Interaction partners of GFP-tagged KDM2B lacking the F-box domain versus full-length KDM2B in human K562 nuclear extracts

KDM2B's F-box domain binds SKP1, the adaptor of SCF-type ubiquitin ligases, and KDM2B also anchors the PRC1.1 Polycomb complex. K562 leukemia cells stably expressed GFP-tagged full-length KDM2B or a version lacking the F-box. Anti-GFP pull-downs from nuclear extracts were compared.

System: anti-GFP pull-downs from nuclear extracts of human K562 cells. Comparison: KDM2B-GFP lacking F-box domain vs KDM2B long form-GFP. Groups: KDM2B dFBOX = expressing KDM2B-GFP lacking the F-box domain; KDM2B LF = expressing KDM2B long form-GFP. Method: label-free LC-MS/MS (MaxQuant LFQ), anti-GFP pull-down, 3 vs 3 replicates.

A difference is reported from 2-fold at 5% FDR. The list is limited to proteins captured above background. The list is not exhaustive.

Of 364 proteins compared, 10 were higher and 30 lower in “KDM2B dFBOX” than in “KDM2B LF”.

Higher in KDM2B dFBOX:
BRPF1 [P55201]: 4.7x, 3/3 agree, q=1e-06
SRRM2 [Q9UQ35]: 3x, 3/3 agree, q=3e-08
RBM15 [Q96T37]: 2.9x, 3/3 agree, q=8e-07
CWC22 [Q9HCG8]: 2.6x, 3/3 agree, q=6e-05
ZFP91 [Q96JP5]: 2.5x, 3/3 agree, q=3e-06
AFF1 [P51825]: 2.5x, 3/3 agree, q=8e-07
CHD1 [O14646]: 2.2x, 3/3 agree, q=7e-07
SRRM1 [Q8IYB3]: 2.2x, 3/3 agree, q=2e-05
AFF4 [Q9UHB7]: 2.1x, 3/3 agree, q=5e-07
MLLT1 [Q03111]: 2x, 3/3 agree, q=9e-06

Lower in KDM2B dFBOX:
USP7 [Q93009]: 140x, 3/3 agree, q=2e-08
POLR1A [O95602]: 18x, 3/3 agree, q=8e-06
TRIM27 [P14373]: 5.2x, 3/3 agree, q=5e-07
RPS16 [P62249]: 4x, 3/3 agree, q=8e-07
RPS19 [P39019]: 3.8x, 3/3 agree, q=3e-06
RPS10/RPS10P5 [P46783]: 3.2x, 3/3 agree, q=4e-05
RPS18 [P62269]: 2.8x, 3/3 agree, q=8e-07
TOP2A [P11388]: 2.7x, 3/3 agree, q=2e-05
RPS13 [P62277]: 2.5x, 3/3 agree, q=7e-07
RPS20 [P60866]: 2.5x, 3/3 agree, q=2e-05
RPS3 [P23396]: 2.5x, 3/3 agree, q=5e-07
ACTB/ACTG1 [P60709]: 2.4x, 3/3 agree, q=2e-06
WDR18 [Q9BV38]: 2.3x, 3/3 agree, q=0.001
WDR75 [Q8IWA0]: 2.3x, 3/3 agree, q=0.004
RPS14 [P62263]: 2.1x, 3/3 agree, q=9e-06
RPS11 [P62280]: 2.1x, 3/3 agree, q=3e-06
RPS5 [P46782]: 2.1x, 3/3 agree, q=2e-05
H3C15/H3-4/H3-3A/… [Q71DI3]: 2x, 3/3 agree, q=7e-06
RPS23 [P62266]: 2x, 3/3 agree, q=0.003

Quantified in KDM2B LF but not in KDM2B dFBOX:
SKP1 [P63208]: 3/3 replicates
BCOR [Q6W2J9]: 3/3 replicates
BCORL1 [Q5H9F3]: 3/3 replicates
PCGF1 [Q9BSM1]: 3/3 replicates
RING1 [Q06587]: 3/3 replicates
RNF2 [Q99496]: 3/3 replicates
MED12 [Q93074]: 3/3 replicates
POLR1B [Q9H9Y6]: 3/3 replicates
MED1 [Q15648]: 3/3 replicates
RYBP [Q8N488]: 3/3 replicates
MED14 [O60244]: 3/3 replicates

Deleting the F-box abolished detectable SKP1 binding, as expected from its known role. It also removed the PRC1.1 core subunits PCGF1, RING1, RNF2, RYBP, BCOR and BCORL1, and USP7 and TRIM27 fell markedly, so the F-box region is also needed for complex assembly. A group of small ribosomal subunit proteins decreased modestly.